Title: Proteome of interferon-treated human A549 cells overexpressing V5-tagged ataxin-1 compared with a V5-EGFP control

A549 human lung adenocarcinoma cells were transduced with doxycycline-inducible constructs encoding either V5-tagged ataxin-1 (ATXN1) or V5-tagged EGFP as a control. Both were induced and pre-treated with 500 U/ml interferon-alpha for 16 h before whole-cell proteome analysis. ATXN1 is a nuclear protein that regulates transcription and RNA processing; it is best known for the polyglutamine expansion that causes spinocerebellar ataxia type 1, and it was included among interferon-stimulated genes screened for antiviral activity.

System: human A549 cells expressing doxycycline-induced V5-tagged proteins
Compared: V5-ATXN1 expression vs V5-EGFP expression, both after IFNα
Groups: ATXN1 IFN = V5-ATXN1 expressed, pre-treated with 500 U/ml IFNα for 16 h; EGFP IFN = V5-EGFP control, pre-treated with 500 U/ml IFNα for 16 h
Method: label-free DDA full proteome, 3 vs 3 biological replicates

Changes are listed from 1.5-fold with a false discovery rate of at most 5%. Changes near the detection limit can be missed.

Of 3951 proteins tested, 1 was higher and none lower in “ATXN1 IFN” than in “EGFP IFN”.

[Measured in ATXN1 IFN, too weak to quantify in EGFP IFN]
ATXN1 (Ataxin-1)  3/3 replicates

Ataxin-1 itself was the one protein called higher, and none was called lower, so overexpression produced no change that reached significance in the interferon-treated proteome at this depth. Transgene levels were uneven across replicates, with one sample expressing ataxin-1 much more weakly than the others.